Equus caballus MRPL48 (Mitochondrial 39S ribosomal protein L48-like protein)

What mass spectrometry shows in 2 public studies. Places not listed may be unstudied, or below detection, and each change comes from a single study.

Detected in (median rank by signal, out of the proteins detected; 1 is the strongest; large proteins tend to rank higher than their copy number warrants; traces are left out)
left ventricle — #2200 of 4500 (1 study)
right ventricle — #2300 of 4600 (1 study)
left atrium — #2200 of 3800 (2 studies, 2100 to 2400)
right atrium — #2700 of 4800 (1 study)